## NADPH--cytochrome P450 reductase (POR) in Bos taurus

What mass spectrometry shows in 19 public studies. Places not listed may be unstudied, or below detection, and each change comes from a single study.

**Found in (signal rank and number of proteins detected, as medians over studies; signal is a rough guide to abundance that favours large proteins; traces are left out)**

* embryo — no. 170 of 1700 (1 study)
* 4-6 cell embryo — no. 180 of 1600 (1 study)
* cumulus cells — no. 210 of 2100 (1 study)
* kidney — no. 370 of 5200 (1 study)
* 8-12 cell embryo — no. 230 of 1600 (1 study)
* corpus luteum — no. 330 of 1700 (1 study)
* myoblasts — no. 560 of 4800 (1 study)
* liver — no. 240 of 720 (1 study)
* arcuate nucleus — no. 710 of 4300 (1 study)
* anterior pituitary — no. 720 of 3800 (1 study)
* testis — no. 930 of 4400 (1 study)
* rumen epithelium — no. 930 of 3000 (1 study)
* granulosa cells — no. 1400 of 4100 (1 study)
* endometrial epithelial cells — no. 910 of 1700 (1 study)
* submandibular gland — no. 1300 of 3100 (1 study)
* milk somatic cells — no. 920 of 1500 (1 study)
* MDBK cells (Bos taurus with Caprine alphaherpesvirus 1) — no. 1400 of 3100 (1 study)
* blastocyst — no. 1100 of 2200 (2 studies, 1000 to 1200)
* MDBK cells — no. 1400 of 3100 (1 study)
* sperm — no. 1600 of 2500 (1 study)

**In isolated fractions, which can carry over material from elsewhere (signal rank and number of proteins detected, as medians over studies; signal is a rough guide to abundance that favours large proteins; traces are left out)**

* liver, membranes — no. 81 of 1000 (1 study)

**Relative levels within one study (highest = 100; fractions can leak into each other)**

* 4-6 cell embryo 100, 8-12 cell embryo 81, blastocyst 22

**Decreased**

* estrous cycle day 8-12 vs day 5-7 [corpus luteum of German Fleckvieh dairy cows]: 1.6× (n=8)
* blastocyst vs 8-12 cell stage [pools of 4 in vivo-developed embryos from Holstein donor cows]: 4.2× (n=4)